# C4B63_52g162 (EF-hand domain-containing protein) in Trypanosoma cruzi

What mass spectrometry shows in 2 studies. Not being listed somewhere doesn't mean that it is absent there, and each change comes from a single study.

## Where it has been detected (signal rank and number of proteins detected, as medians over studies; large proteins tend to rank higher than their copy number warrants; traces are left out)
- trypomastigotes; rank 290 of 2300 (1 study)
- cultured cells; rank 2300 of 3200 (1 study)

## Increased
- metacyclic trypomastigotes vs epimastigotes — Trypanosoma cruzi Sylvio X10 metacyclic trypomastigotes purified from culture vs Trypanosoma cruzi Sylvio X10 epimastigotes from axenic culture — 2.3× (n=4)